Title: Whole-cell proteome of human U2OS osteosarcoma cells (rows 1–430 of 3872)

U2OS is a widely used human osteosarcoma cell line. Here the parental (wild-type) cells were lysed whole and their proteins measured by label-free mass spectrometry. These cells served as the reference for a study of cells lacking NEK2, a cell-cycle-regulated kinase that acts at the centrosome and is overexpressed in many cancers.

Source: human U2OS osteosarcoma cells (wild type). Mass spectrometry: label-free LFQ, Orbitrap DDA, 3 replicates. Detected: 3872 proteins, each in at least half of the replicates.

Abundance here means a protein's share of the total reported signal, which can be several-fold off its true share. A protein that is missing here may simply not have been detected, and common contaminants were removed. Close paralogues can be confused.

H2BC13/H2BC14/H2BC15/… (Histone H2B type 1-L): 3.4%; ACTG1 (Actin, cytoplasmic 2): 3.2%; H2AC14/H2AC12/H2AJ/… (Histone H2A type 1-J): 2.7%; H4C1 (Histone H4): 2%; EEF1A1/EEF1A1P5 (Elongation factor 1-alpha 1): 1.8%; GAPDH (Glyceraldehyde-3-phosphate dehydrogenase): 1.8%; H3C1/H3-4 (Histone H3.1): 1.5%; HSP90AB1 (Heat shock protein HSP 90-beta): 1.3%; TUBA1A (Tubulin alpha-1A chain): 1.3%; ANXA2/ANXA2P2 (Annexin A2): 0.96%; ENO1 (Alpha-enolase): 0.84%; YWHAE (14-3-3 protein epsilon): 0.8%; LDHA (L-lactate dehydrogenase A chain): 0.79%; PKM (Pyruvate kinase PKM): 0.78%; LDHB (L-lactate dehydrogenase B chain): 0.74%; TUBA1B (Tubulin alpha-1B chain): 0.72%; TUBB4B (Tubulin beta-4B chain): 0.64%; YWHAZ (14-3-3 protein zeta/delta): 0.57%; HSPA8 (Heat shock cognate 71 kDa protein): 0.48%; TMSB4X (Thymosin beta-4): 0.48%; NME2 (Nucleoside diphosphate kinase B): 0.42%; PGK1 (Phosphoglycerate kinase 1): 0.42%; HLA-A (HLA class I histocompatibility antigen, A alpha chain): 0.38%; CFL1 (Cofilin-1): 0.36%; VIM (Vimentin): 0.36%; TUBB (Tubulin beta chain): 0.36%; CALM3/CALM2/CALM1 (Calmodulin-3): 0.35%; MIF (Macrophage migration inhibitory factor): 0.34%; PRDX1 (Peroxiredoxin-1): 0.34%; PTMA (Prothymosin alpha): 0.34%.
RAN (GTP-binding nuclear protein Ran): 0.33%; HSP90AA1 (Heat shock protein HSP 90-alpha): 0.33%; GSTP1 (Glutathione S-transferase P): 0.32%; EEF2 (Elongation factor 2): 0.31%; RPS7 (Small ribosomal subunit protein eS7): 0.3%; HYOU1 (Hypoxia up-regulated protein 1): 0.3%; ALDOA (Fructose-bisphosphate aldolase A): 0.3%; PPIA (Peptidyl-prolyl cis-trans isomerase A): 0.27%; HSPB1 (Heat shock protein beta-1): 0.25%; MSN (Moesin): 0.23%; TPI1 (Triosephosphate isomerase): 0.23%; EIF4A1 (Eukaryotic initiation factor 4A-I): 0.23%; FLNB (Filamin-B): 0.22%; EEF1A2 (Elongation factor 1-alpha 2): 0.21%; RPS20 (Small ribosomal subunit protein uS10): 0.21%; H3-7/H3-5 (Histone H3-7): 0.21%; HNRNPU (Heterogeneous nuclear ribonucleoprotein U): 0.21%; ARF5 (ADP-ribosylation factor 5): 0.21%; TPM1 (Tropomyosin alpha-1 chain): 0.21%; RPSA (Small ribosomal subunit protein uS2): 0.2%; RPS3A (Small ribosomal subunit protein eS1): 0.2%; RPS8 (Small ribosomal subunit protein eS8): 0.2%; RPL27A (Large ribosomal subunit protein uL15): 0.2%; RPS5 (Small ribosomal subunit protein uS7): 0.2%; HNRNPC/HNRNPCL1/HNRNPCL2 (Heterogeneous nuclear ribonucleoproteins C1/C2): 0.19%; ANXA1 (Annexin A1): 0.19%; EIF3B (Eukaryotic translation initiation factor 3 subunit B): 0.19%; RPL18 (Large ribosomal subunit protein eL18): 0.18%; ACTA1/ACTC1/ACTG2/… (Actin, alpha skeletal muscle): 0.18%; PPIB (Peptidyl-prolyl cis-trans isomerase B): 0.18%.
HSPD1 (60 kDa heat shock protein, mitochondrial): 0.18%; HNRNPA2B1 (Heterogeneous nuclear ribonucleoproteins A2/B1): 0.18%; RAB1A (Ras-related protein Rab-1A): 0.18%; RPS18 (Small ribosomal subunit protein uS13): 0.17%; RPL22 (Large ribosomal subunit protein eL22): 0.17%; SLC25A6 (ADP/ATP translocase 3): 0.17%; CCT8 (T-complex protein 1 subunit theta): 0.17%; RPLP2 (Large ribosomal subunit protein P2): 0.17%; RPS15A (Small ribosomal subunit protein uS8): 0.16%; RPL10A (Large ribosomal subunit protein uL1): 0.16%; EEF1G (Elongation factor 1-gamma): 0.16%; ANXA5 (Annexin A5): 0.16%; HNRNPA1/HNRNPA1L2 (Heterogeneous nuclear ribonucleoprotein A1): 0.16%; FSCN1 (Fascin): 0.16%; H2AX/H2AC1 (Histone H2AX): 0.16%; DHRS2 (Dehydrogenase/reductase SDR family member 2, mitochondrial): 0.16%; LAMP1 (Lysosome-associated membrane glycoprotein 1): 0.16%; RPL5 (Large ribosomal subunit protein uL18): 0.16%; MYO1C (Unconventional myosin-Ic): 0.16%; SETDB1 (Histone-lysine N-methyltransferase SETDB1): 0.16%; MAGEA4 (Melanoma-associated antigen 4): 0.16%; HNRNPK (Heterogeneous nuclear ribonucleoprotein K): 0.15%; ACTN1 (Alpha-actinin-1): 0.15%; RPLP0/RPLP0P6 (Large ribosomal subunit protein uL10): 0.15%; ATP5F1B (ATP synthase F(1) complex subunit beta, mitochondrial): 0.15%; RPS3 (Small ribosomal subunit protein uS3): 0.15%; YWHAQ (14-3-3 protein theta): 0.15%; H1-2 (Histone H1.2): 0.15%; PFN1 (Profilin-1): 0.15%; RPS2 (Small ribosomal subunit protein uS5): 0.15%.
PDIA6 (Protein disulfide-isomerase A6): 0.15%; PCBP1 (Poly(rC)-binding protein 1): 0.15%; RPL11 (Large ribosomal subunit protein uL5): 0.15%; MT2A/MT1G/MT1M (Metallothionein-2): 0.14%; IPO4 (Importin-4): 0.14%; SFPQ (Splicing factor, proline- and glutamine-rich): 0.14%; PCBP2 (Poly(rC)-binding protein 2): 0.14%; RPL12 (Large ribosomal subunit protein uL11): 0.14%; RPL4 (Large ribosomal subunit protein uL4): 0.14%; HSPA1B/HSPA1A (Heat shock 70 kDa protein 1B): 0.14%; RAB6A (Ras-related protein Rab-6A): 0.14%; SFN (14-3-3 protein sigma): 0.14%; PGAM1 (Phosphoglycerate mutase 1): 0.14%; RPL6 (Large ribosomal subunit protein eL6): 0.14%; RPS9 (Small ribosomal subunit protein uS4): 0.13%; CLTC (Clathrin heavy chain 1): 0.13%; RPS25 (Small ribosomal subunit protein eS25): 0.13%; STMN1 (Stathmin): 0.13%; CLIC1 (Chloride intracellular channel protein 1): 0.13%; SERPINH1 (Serpin H1): 0.13%; RPL3 (Large ribosomal subunit protein uL3): 0.13%; UTRN (Utrophin): 0.13%; RPS26/RPS26P11 (Small ribosomal subunit protein eS26): 0.13%; RPL30 (Large ribosomal subunit protein eL30): 0.13%; MTHFD1L (Monofunctional C1-tetrahydrofolate synthase, mitochondrial): 0.13%; RPL7 (Large ribosomal subunit protein uL30): 0.13%; CCT3 (T-complex protein 1 subunit gamma): 0.12%; RPL13 (Large ribosomal subunit protein eL13): 0.12%; RPL15 (Large ribosomal subunit protein eL15): 0.12%; RPS16 (Small ribosomal subunit protein uS9): 0.12%.
IMPDH2 (Inosine-5'-monophosphate dehydrogenase 2): 0.12%; PHB1 (Prohibitin 1): 0.12%; MYH9 (Myosin-9): 0.12%; HSP90B1 (Endoplasmin): 0.12%; RPL8 (Large ribosomal subunit protein uL2): 0.12%; RPS6 (Small ribosomal subunit protein eS6): 0.12%; HMGB1/HMGB1P1 (High mobility group protein B1): 0.12%; KPNB1 (Importin subunit beta-1): 0.12%; EEF1D (Elongation factor 1-delta): 0.12%; ARHGDIA (Rho GDP-dissociation inhibitor 1): 0.12%; RPL21 (Large ribosomal subunit protein eL21): 0.12%; PHB2 (Prohibitin-2): 0.12%; CCT6A (T-complex protein 1 subunit zeta): 0.12%; H2AZ2/H2AZ1 (Histone H2A.V): 0.12%; HSPA4 (Heat shock 70 kDa protein 4): 0.12%; XRCC6 (X-ray repair cross-complementing protein 6): 0.12%; FLNA (Filamin-A): 0.12%; RPL27 (Large ribosomal subunit protein eL27): 0.12%; VCP (Transitional endoplasmic reticulum ATPase): 0.12%; MDH2 (Malate dehydrogenase, mitochondrial): 0.11%; RPL13A (Large ribosomal subunit protein uL13): 0.11%; TMSB10 (Thymosin beta-10): 0.11%; DDX39B (Spliceosome RNA helicase DDX39B): 0.11%; RPL19 (Large ribosomal subunit protein eL19): 0.11%; RPL7A (Large ribosomal subunit protein eL8): 0.11%; FASN (Fatty acid synthase): 0.11%; RPL29 (Large ribosomal subunit protein eL29): 0.11%; CCT4 (T-complex protein 1 subunit delta): 0.11%; RPL10 (Large ribosomal subunit protein uL16): 0.11%; YWHAB (14-3-3 protein beta/alpha): 0.11%.
PLEC (Plectin): 0.11%; YBX1 (Y-box-binding protein 1): 0.11%; ATP5F1A (ATP synthase F(1) complex subunit alpha, mitochondrial): 0.11%; RACK1 (Small ribosomal subunit protein RACK1): 0.11%; RPS11 (Small ribosomal subunit protein uS17): 0.11%; RPL35 (Large ribosomal subunit protein uL29): 0.11%; PAICS (Bifunctional phosphoribosylaminoimidazole carboxylase/phosphoribosylaminoimidazole succinocarboxamide synthetase): 0.11%; PDIA3 (Protein disulfide-isomerase A3): 0.11%; ILF3 (Interleukin enhancer-binding factor 3): 0.11%; RPS13 (Small ribosomal subunit protein uS15): 0.1%; PRDX6 (Peroxiredoxin-6): 0.1%; CCT2 (T-complex protein 1 subunit beta): 0.1%; SLC25A5 (ADP/ATP translocase 2): 0.1%; GPI (Glucose-6-phosphate isomerase): 0.1%; CCT5 (T-complex protein 1 subunit epsilon): 0.1%; DDX5 (Probable ATP-dependent RNA helicase DDX5): 0.1%; HSPA9 (Stress-70 protein, mitochondrial): 0.1%; RPL35A (Large ribosomal subunit protein eL33): 0.099%; HNRNPD (Heterogeneous nuclear ribonucleoprotein D0): 0.099%; SERBP1 (SERPINE1 mRNA-binding protein 1): 0.098%; GTF2H2C/GTF2H2 (General transcription factor IIH subunit 2-like protein): 0.098%; RANBP1 (Ran-specific GTPase-activating protein): 0.097%; XRCC5 (X-ray repair cross-complementing protein 5): 0.097%; RPL26 (Large ribosomal subunit protein uL24): 0.095%; CAP1 (Adenylyl cyclase-associated protein 1): 0.095%; RPS27 (Small ribosomal subunit protein eS27): 0.094%; NASP (Nuclear autoantigenic sperm protein): 0.094%; MATR3 (Matrin-3): 0.093%; GDI2 (Rab GDP dissociation inhibitor beta): 0.093%; YBX3 (Y-box-binding protein 3): 0.091%.
MDH1 (Malate dehydrogenase, cytoplasmic): 0.091%; VDAC1 (Non-selective voltage-gated ion channel VDAC1): 0.091%; RPS27A/UBA52/UBB/… (Ubiquitin-ribosomal protein eS31 fusion protein): 0.091%; G6PD (Glucose-6-phosphate 1-dehydrogenase): 0.09%; VDAC2 (Non-selective voltage-gated ion channel VDAC2): 0.09%; TUBA3C/TUBA3D/TUBA3E (Tubulin alpha-3C chain): 0.09%; INTS3 (Integrator complex subunit 3): 0.089%; NCL (Nucleolin): 0.089%; AHCY (Adenosylhomocysteinase): 0.089%; HNRNPM (Heterogeneous nuclear ribonucleoprotein M): 0.089%; HSPA5 (Endoplasmic reticulum chaperone BiP): 0.089%; PA2G4 (Proliferation-associated protein 2G4): 0.088%; RPS4X (Small ribosomal subunit protein eS4, X isoform): 0.088%; SYNE2 (Nesprin-2): 0.087%; GANAB (Neutral alpha-glucosidase AB): 0.087%; NACA (Nascent polypeptide-associated complex subunit alpha, muscle-specific form): 0.087%; S100A2 (Protein S100-A2): 0.087%; CIP2A (Protein CIP2A): 0.086%; CRABP2 (Cellular retinoic acid-binding protein 2): 0.085%; FKBP4 (Peptidyl-prolyl cis-trans isomerase FKBP4): 0.085%; HSP90AB2P (Putative heat shock protein HSP 90-beta 2): 0.085%; RPS23 (Small ribosomal subunit protein uS12): 0.085%; SUB1 (Activated RNA polymerase II transcriptional coactivator p15): 0.084%; RPL23 (Large ribosomal subunit protein uL14): 0.084%; RPL18A (Large ribosomal subunit protein eL20): 0.083%; TAGLN2 (Transgelin-2): 0.083%; PUF60 (Poly(U)-binding-splicing factor PUF60): 0.083%; PHGDH (D-3-phosphoglycerate dehydrogenase): 0.083%; RPL32 (Large ribosomal subunit protein eL32): 0.083%; RPL23A (Large ribosomal subunit protein uL23): 0.082%.
NUF2 (Kinetochore protein Nuf2): 0.082%; TUBA1C (Tubulin alpha-1C chain): 0.081%; TARS1 (Threonine--tRNA ligase 1, cytoplasmic): 0.08%; MYL6 (Myosin light polypeptide 6): 0.08%; CCT7 (T-complex protein 1 subunit eta): 0.078%; HNRNPR (Heterogeneous nuclear ribonucleoprotein R): 0.078%; APRT (Adenine phosphoribosyltransferase): 0.077%; YWHAG (14-3-3 protein gamma): 0.077%; DHX9 (ATP-dependent RNA helicase A): 0.077%; NONO (Non-POU domain-containing octamer-binding protein): 0.077%; TLN1 (Talin-1): 0.077%; RPL9 (Large ribosomal subunit protein uL6): 0.076%; TCP1 (T-complex protein 1 subunit alpha): 0.075%; PPP2R1A (Serine/threonine-protein phosphatase 2A 65 kDa regulatory subunit A alpha isoform): 0.075%; RPL34 (Large ribosomal subunit protein eL34): 0.074%; GART (Trifunctional purine biosynthetic protein adenosine-3): 0.074%; LGALS1 (Galectin-1): 0.074%; TPM4 (Tropomyosin alpha-4 chain): 0.073%; HSP90AB4P (Putative heat shock protein HSP 90-beta 4): 0.073%; RPS28 (Small ribosomal subunit protein eS28): 0.073%; PTBP1 (Polypyrimidine tract-binding protein 1): 0.072%; SOD1 (Superoxide dismutase [Cu-Zn]): 0.072%; HSPE1 (10 kDa heat shock protein, mitochondrial): 0.072%; PSMA1 (Proteasome subunit alpha type-1): 0.072%; ILF2 (Interleukin enhancer-binding factor 2): 0.071%; AHNAK (Neuroblast differentiation-associated protein AHNAK): 0.071%; KRT8 (Keratin, type II cytoskeletal 8): 0.07%; NES (Nestin): 0.07%; RPL14 (Large ribosomal subunit protein eL14): 0.069%; PTMS (Parathymosin): 0.069%.
RAB11B/RAB11A (Ras-related protein Rab-11B): 0.069%; KHDRBS1 (KH domain-containing, RNA-binding, signal transduction-associated protein 1): 0.069%; FLNC (Filamin-C): 0.069%; PSMD2 (26S proteasome non-ATPase regulatory subunit 2): 0.069%; EZR (Ezrin): 0.069%; RHOA (Transforming protein RhoA): 0.069%; BCAT1 (Branched-chain-amino-acid aminotransferase, cytosolic): 0.068%; RPS24 (Small ribosomal subunit protein eS24): 0.068%; MACROH2A1 (Core histone macro-H2A.1): 0.068%; CS (Citrate synthase, mitochondrial): 0.067%; RPS19 (Small ribosomal subunit protein eS19): 0.067%; EIF2B2 (Translation initiation factor eIF2B subunit beta): 0.067%; LMNA (Prelamin-A/C): 0.067%; LRRC59 (Leucine-rich repeat-containing protein 59): 0.067%; KPNA2 (Importin subunit alpha-1): 0.067%; TGM2 (Protein-glutamine gamma-glutamyltransferase 2): 0.066%; RPL31 (Large ribosomal subunit protein eL31): 0.066%; EIF2S1 (Eukaryotic translation initiation factor 2 subunit 1): 0.066%; FUS (RNA-binding protein FUS): 0.066%; PRDX3 (Thioredoxin-dependent peroxide reductase, mitochondrial): 0.066%; PABPC1 (Polyadenylate-binding protein 1): 0.065%; CLIC4 (Chloride intracellular channel protein 4): 0.064%; SLC25A3 (Solute carrier family 25 member 3): 0.063%; TXN (Thioredoxin): 0.062%; PPP1CA (Serine/threonine-protein phosphatase PP1-alpha catalytic subunit): 0.062%; FLII (Protein flightless-1 homolog): 0.061%; RPS17 (Small ribosomal subunit protein eS17): 0.061%; S100A10 (Protein S100-A10): 0.061%; SNRPD3 (Small nuclear ribonucleoprotein Sm D3): 0.061%; RPS10/RPS10P5 (Small ribosomal subunit protein eS10): 0.061%.
ACTN4 (Alpha-actinin-4): 0.06%; CALR (Calreticulin): 0.06%; SAR1A (Small COPII coat GTPase SAR1A): 0.06%; NNMT (Nicotinamide N-methyltransferase): 0.06%; ATIC (Bifunctional purine biosynthesis protein ATIC): 0.06%; PGRMC1 (Membrane-associated progesterone receptor component 1): 0.06%; RPN2 (Dolichyl-diphosphooligosaccharide--protein glycosyltransferase subunit 2): 0.059%; MDN1 (Midasin): 0.059%; PRDX2 (Peroxiredoxin-2): 0.058%; EIF3A (Eukaryotic translation initiation factor 3 subunit A): 0.058%; RBMX (RNA-binding motif protein, X chromosome): 0.058%; RPL28 (Large ribosomal subunit protein eL28): 0.058%; PSMA7 (Proteasome subunit alpha type-7): 0.058%; PGD (6-phosphogluconate dehydrogenase, decarboxylating): 0.058%; STIP1 (Stress-induced-phosphoprotein 1): 0.057%; DARS1 (Aspartate--tRNA ligase, cytoplasmic): 0.056%; UBE2L3 (Ubiquitin-conjugating enzyme E2 L3): 0.056%; RPS14 (Small ribosomal subunit protein uS11): 0.056%; NUDC (Nuclear migration protein nudC): 0.056%; RTN4 (Reticulon-4): 0.056%; MYH14 (Myosin-14): 0.056%; IKBIP (Inhibitor of nuclear factor kappa-B kinase-interacting protein): 0.056%; UBA1 (Ubiquitin-like modifier-activating enzyme 1): 0.055%; SYNCRIP (Heterogeneous nuclear ribonucleoprotein Q): 0.055%; RPS12 (Small ribosomal subunit protein eS12): 0.055%; HINT1 (Adenosine 5'-monophosphoramidase HINT1): 0.055%; FEN1 (Flap endonuclease 1): 0.054%; SNRPD2 (Small nuclear ribonucleoprotein Sm D2): 0.054%; NME1 (Nucleoside diphosphate kinase A): 0.054%; LMNB1 (Lamin-B1): 0.054%.
DHX15 (ATP-dependent RNA helicase DHX15): 0.054%; ANP32A (Acidic leucine-rich nuclear phosphoprotein 32 family member A): 0.054%; GOLGB1 (Golgin subfamily B member 1): 0.054%; HMGA1 (High mobility group protein HMG-I/HMG-Y): 0.054%; EIF3J (Eukaryotic translation initiation factor 3 subunit J): 0.054%; ATAD2 (ATPase family AAA domain-containing protein 2): 0.053%; HSBP1 (Heat shock factor-binding protein 1): 0.053%; P4HB (Protein disulfide-isomerase): 0.053%; FANCI (Fanconi anemia group I protein): 0.053%; MTHFD1 (C-1-tetrahydrofolate synthase, cytoplasmic): 0.053%; UBE2V1 (Ubiquitin-conjugating enzyme E2 variant 1): 0.053%; TUFM (Elongation factor Tu, mitochondrial): 0.053%; PPP3CA (Protein phosphatase 3 catalytic subunit alpha): 0.053%; SNRPN/SNRPB (Small nuclear ribonucleoprotein-associated protein N): 0.053%; PSMA6 (Proteasome subunit alpha type-6): 0.052%; CSRP1 (Cysteine and glycine-rich protein 1): 0.052%; PAGE2/PAGE2B (P antigen family member 2): 0.052%; MAP4 (Microtubule-associated protein 4): 0.052%; PCNA (Proliferating cell nuclear antigen): 0.052%; PSMA4 (Proteasome subunit alpha type-4): 0.051%; EIF4G1 (Eukaryotic translation initiation factor 4 gamma 1): 0.051%; CDK1 (Cyclin-dependent kinase 1): 0.051%; BANF1 (Barrier-to-autointegration factor): 0.051%; ANP32B (Acidic leucine-rich nuclear phosphoprotein 32 family member B): 0.05%; GOT2 (Aspartate aminotransferase, mitochondrial): 0.05%; USP5 (Ubiquitin carboxyl-terminal hydrolase 5): 0.05%; RPL17 (Large ribosomal subunit protein uL22): 0.05%; EIF2S3/EIF2S3B (Eukaryotic translation initiation factor 2 subunit 3): 0.05%; XPO1 (Exportin-1): 0.05%; CDK11A/CDK11B (Cyclin-dependent kinase 11A): 0.05%.
SMC4 (Structural maintenance of chromosomes protein 4): 0.049%; DPYSL2 (Dihydropyrimidinase-related protein 2): 0.049%; RUVBL1 (RuvB-like 1): 0.049%; RPL24 (Large ribosomal subunit protein eL24): 0.049%; FBL (rRNA 2'-O-methyltransferase fibrillarin): 0.049%; HSPH1 (Heat shock protein 105 kDa): 0.049%; KEAP1 (Kelch-like ECH-associated protein 1): 0.049%; SLC3A2 (Amino acid transporter heavy chain SLC3A2): 0.049%; LASP1 (LIM and SH3 domain protein 1): 0.048%; NPM1 (Nucleophosmin): 0.048%; G3BP1 (Ras GTPase-activating protein-binding protein 1): 0.048%; PDIA4 (Protein disulfide-isomerase A4): 0.048%; PSMA3 (Proteasome subunit alpha type-3): 0.047%; MAT2A (S-adenosylmethionine synthase isoform type-2): 0.047%; SNRPD1 (Small nuclear ribonucleoprotein Sm D1): 0.047%; TPM2 (Tropomyosin beta chain): 0.047%; PSMA5 (Proteasome subunit alpha type-5): 0.047%; CACYBP (Calcyclin-binding protein): 0.047%; HADHB (Trifunctional enzyme subunit beta, mitochondrial): 0.047%; MAGOHB (Protein mago nashi homolog 2): 0.047%; ARF1/ARF3 (ADP-ribosylation factor 1): 0.047%; DNAJA1 (DnaJ homolog subfamily A member 1): 0.047%; PSAP (Prosaposin): 0.046%; ACTR2 (Actin-related protein 2): 0.046%; WDR1 (WD repeat-containing protein 1): 0.046%; HNRNPL (Heterogeneous nuclear ribonucleoprotein L): 0.046%; PRKCSH (Glucosidase 2 subunit beta): 0.046%; FAM120A (Constitutive coactivator of PPAR-gamma-like protein 1): 0.045%; ALYREF (THO complex subunit 4): 0.045%; HNRNPA3 (Heterogeneous nuclear ribonucleoprotein A3): 0.045%.
FUBP1 (Far upstream element-binding protein 1): 0.045%; HADHA (Trifunctional enzyme subunit alpha, mitochondrial): 0.045%; GGCT (Gamma-glutamylcyclotransferase): 0.045%; PSMC5 (26S proteasome regulatory subunit 8): 0.045%; ST13/ST13P5 (Hsc70-interacting protein): 0.045%; UBE2D3 (Ubiquitin-conjugating enzyme E2 D3): 0.045%; FAT1 (Protocadherin Fat 1): 0.045%; TALDO1 (Transaldolase): 0.044%; ACLY (ATP-citrate synthase): 0.044%; NAP1L1 (Nucleosome assembly protein 1-like 1): 0.044%; RAC1/RAC2/RAC3 (Ras-related C3 botulinum toxin substrate 1): 0.044%; CALU (Calumenin): 0.044%; APEX1 (DNA repair nuclease/redox regulator APEX1): 0.044%; LRRC40 (Leucine-rich repeat-containing protein 40): 0.044%; HMGN2 (Non-histone chromosomal protein HMG-17): 0.044%; SSRP1 (FACT complex subunit SSRP1): 0.044%; YARS1 (Tyrosine--tRNA ligase, cytoplasmic): 0.044%; GPS1 (COP9 signalosome complex subunit 1): 0.044%; IPO7 (Importin-7): 0.044%; TSN (Translin): 0.043%; PSMC1 (26S proteasome regulatory subunit 4): 0.043%; DYNLL1 (Dynein light chain 1, cytoplasmic): 0.043%; GNAS (Guanine nucleotide-binding protein G(s) subunit alpha isoforms XLas): 0.043%; COX4I1 (Cytochrome c oxidase subunit 4 isoform 1, mitochondrial): 0.043%; RPL36AL/RPL36A (Ribosomal protein eL42-like): 0.043%; CAPZB (F-actin-capping protein subunit beta): 0.043%; FABP5 (Fatty acid-binding protein 5): 0.043%; CHORDC1 (Cysteine and histidine-rich domain-containing protein 1): 0.043%; RTRAF (RNA transcription, translation and transport factor protein): 0.043%; RAB7A (Ras-related protein Rab-7a): 0.042%.
CANX (Calnexin): 0.041%; ERH (Enhancer of rudimentary homolog): 0.041%; CD44 (CD44 antigen): 0.041%; PYCR1 (Pyrroline-5-carboxylate reductase 1, mitochondrial): 0.041%; CAPZA1 (F-actin-capping protein subunit alpha-1): 0.041%; PPM1G (Protein phosphatase 1G): 0.041%; EIF5A/EIF5AL1 (Eukaryotic translation initiation factor 5A-1): 0.041%; EIF3F (Eukaryotic translation initiation factor 3 subunit F): 0.041%; SUMO2 (Small ubiquitin-related modifier 2): 0.041%; KARS1 (Lysine--tRNA ligase): 0.041%; PLIN3 (Perilipin-3): 0.041%; MAPRE1 (Microtubule-associated protein RP/EB family member 1): 0.04%; GRHPR (Glyoxylate reductase/hydroxypyruvate reductase): 0.04%; SEPTIN11 (Septin-11): 0.04%; TPM3 (Tropomyosin alpha-3 chain): 0.04%; PSMB2 (Proteasome subunit beta type-2): 0.04%; ANXA6 (Annexin A6): 0.04%; UBE2N (Ubiquitin-conjugating enzyme E2 N): 0.04%; RPL36 (Large ribosomal subunit protein eL36): 0.04%; PSMD13 (26S proteasome non-ATPase regulatory subunit 13): 0.04%; H1-0 (Histone H1.0): 0.04%; NAP1L4 (Nucleosome assembly protein 1-like 4): 0.04%; CYFIP1 (Cytoplasmic FMR1-interacting protein 1): 0.039%; AARS1 (Alanine--tRNA ligase, cytoplasmic): 0.039%; HNRNPA0 (Heterogeneous nuclear ribonucleoprotein A0): 0.039%; EIF3C/EIF3CL (Eukaryotic translation initiation factor 3 subunit C): 0.039%; CCDC158 (Coiled-coil domain-containing protein 158): 0.039%; RAB5C (Ras-related protein Rab-5C): 0.039%; COPB1 (Coatomer subunit beta): 0.039%; SHMT2 (Serine hydroxymethyltransferase, mitochondrial): 0.039%.
TPT1 (Translationally-controlled tumor protein): 0.038%; EIF4A3 (Eukaryotic initiation factor 4A-III): 0.038%; CAD (Multifunctional protein CAD): 0.038%; RPN1 (Dolichyl-diphosphooligosaccharide--protein glycosyltransferase subunit 1): 0.038%; SKP1 (S-phase kinase-associated protein 1): 0.038%; PRPF8 (Pre-mRNA-processing-splicing factor 8): 0.038%; DDX3X/DDX3Y (ATP-dependent RNA helicase DDX3X): 0.038%; ITGB1 (Integrin beta-1): 0.038%; PTGES3 (Prostaglandin E synthase 3): 0.038%; DYNC1H1 (Cytoplasmic dynein 1 heavy chain 1): 0.038%.

Histones, actin, tubulins and translation elongation factors lead the list, alongside a dense cluster of glycolytic enzymes (GAPDH, enolase, lactate dehydrogenase A and B, pyruvate kinase, phosphoglycerate kinase, aldolase, triosephosphate isomerase), as expected for a fast-growing cultured cancer line. Vimentin ranks high, fitting the mesenchymal origin of osteosarcoma.